Title: Inositol hexakisphosphate and diphosphoinositol-pentakisphosphate kinase VIP1 (VIP1) in Arabidopsis thaliana

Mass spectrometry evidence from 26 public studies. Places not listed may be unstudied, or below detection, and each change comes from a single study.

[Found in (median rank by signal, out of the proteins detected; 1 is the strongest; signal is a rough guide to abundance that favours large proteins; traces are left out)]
- leaf epidermis [#580 of 3700 (1 study)]
- leaf epidermis (Arabidopsis thaliana with Fusarium graminearum) [#790 of 3600 (1 study)]
- shoot [#1500 of 5200 (4 studies, 210 to 1700)]
- root [#1900 of 6600 (5 studies, 1400 to 3900)]
- cell suspension culture [#2000 of 4800 (1 study)]
- seedling [#2100 of 5000 (8 studies, middle half 1900 to 2400)]
- leaf [#1900 of 3500 (4 studies, 1200 to 2500)]
- whole plant [#2300 of 4900 (3 studies, 2300 to 6000)]
- cultured cells [#2000 of 3500 (3 studies, 1400 to 2700)]
- seed [#4100 of 7800 (1 study)]

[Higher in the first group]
- leaves of 28-day-old Arabidopsis thaliana plants | pNHP1 line vs wild type | 1.5× (n=3)
- Arabidopsis thaliana plants | nitrogen starvation vs control with nitrogen, in atg5 knockout | 2.6× (n=4)
- Arabidopsis thaliana plants | nitrogen starvation vs control with nitrogen, in atg7 knockout | 2.4× (n=4)
- Arabidopsis thaliana plants | nitrogen starvation vs control with nitrogen, in atg8 nine-gene mutant | 2.3× (n=4)

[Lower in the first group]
- seedlings of Arabidopsis thaliana Col-0 | 150 mM NaCl for 2 days vs untreated, in Col-0 | 1.9× (n=3)

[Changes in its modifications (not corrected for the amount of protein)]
- S115 and/or S118 phosphorylation (Q9MA75): Arabidopsis thaliana suspension cell cultures | phosphate vs phosphate-starved | 6.4× higher (n=4)
- S435 and/or S437 phosphorylation (F4J8C6): Arabidopsis thaliana suspension cell cultures | phosphate vs phosphate-starved | 66× higher (n=4)
- S435 and/or S437 phosphorylation (F4J8C6): Arabidopsis thaliana suspension cell cultures | phosphate vs phosphite | 13× higher (n=3)